**G protein-coupled receptor 107 (GPR107) in Sus scrofa [A0A287B1J3]**

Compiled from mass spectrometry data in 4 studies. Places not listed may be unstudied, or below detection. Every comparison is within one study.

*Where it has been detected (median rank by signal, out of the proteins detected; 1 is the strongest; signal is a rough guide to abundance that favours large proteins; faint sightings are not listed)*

  pancreatic ductal organoids — rank 3100 of 8300 (1 study)
  pancreas — rank 3900 of 6900 (1 study)
  anterior pituitary cells — rank 3900 of 6400 (1 study)

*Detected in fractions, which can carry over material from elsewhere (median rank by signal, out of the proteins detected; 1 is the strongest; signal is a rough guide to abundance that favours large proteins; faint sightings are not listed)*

  gastric parietal cells, stimulation-associated vesicles — rank 680 of 2400 (1 study)